# I79_017912 – Nuclear mitotic apparatus protein 1 in Cricetulus griseus

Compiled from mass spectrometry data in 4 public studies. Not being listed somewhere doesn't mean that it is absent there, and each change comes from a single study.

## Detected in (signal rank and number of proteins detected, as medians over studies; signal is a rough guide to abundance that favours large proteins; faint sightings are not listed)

- CHO-K1GS cells — rank 94 of 4700 (1 study)
- CHO-K1 cells — rank 120 of 4400 (3 studies, 41 to 910)

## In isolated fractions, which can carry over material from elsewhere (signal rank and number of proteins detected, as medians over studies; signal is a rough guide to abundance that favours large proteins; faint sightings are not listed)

- CHO cells, subcellular fractions pooled — rank 490 of 4600 (1 study)